Tc00.1047053511025.10 (Cytoplasmic dynein 2 light intermediate chain 1) in Trypanosoma cruzi

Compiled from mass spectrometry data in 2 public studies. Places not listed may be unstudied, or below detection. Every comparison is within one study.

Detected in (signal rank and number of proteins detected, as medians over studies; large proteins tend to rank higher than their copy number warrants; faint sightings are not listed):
• amastigotes  #1500 of 4700 (1 study)
• cultured cells (Trypanosoma cruzi with Rattus norvegicus)  #1500 of 3100 (1 study)
• trypomastigotes  #1700 of 3400 (1 study)
• cultured cells  #1800 of 3200 (1 study)
• epimastigotes  #3400 of 7500 (1 study)

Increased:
• Trypanosoma cruzi Sylvio X10 metacyclic trypomastigotes purified from culture vs Trypanosoma cruzi Sylvio X10 epimastigotes from axenic culture; metacyclic trypomastigotes vs epimastigotes: 1.5-fold (n=4)